Title: Pseudomonas aeruginosa gdhA (Glutamate dehydrogenase) [Q9HVJ7]

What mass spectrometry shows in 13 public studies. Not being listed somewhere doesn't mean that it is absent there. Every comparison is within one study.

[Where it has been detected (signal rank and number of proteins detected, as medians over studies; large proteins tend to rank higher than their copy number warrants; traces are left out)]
cultured cells (Pseudomonas aeruginosa with Pseudomonas phage WCHPA-P1) | rank 1600 of 3400 (1 study)
cultured cells | rank 1400 of 2800 (9 studies, middle half 1100 to 1700)
cultured cells (Pseudomonas aeruginosa with Pseudomonas phage phiKZ) | rank 1700 of 3000 (2 studies, 1500 to 1900)

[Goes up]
Pseudomonas aeruginosa cultured in LB medium to early stationary phase; oxaborole-resistant mutant 11 vs wild type: 1.6× (n=4)
Pseudomonas aeruginosa UCBPP-PA14 cells in MOPS minimal medium; nutrient-replete growth vs 48 h nitrogen starvation: 160× (n=4)

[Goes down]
extracellular proteins from Pseudomonas aeruginosa PA14 cultures in minimal medium; analog C01 vs 3O-C12-HSL: 2.6× (n=6)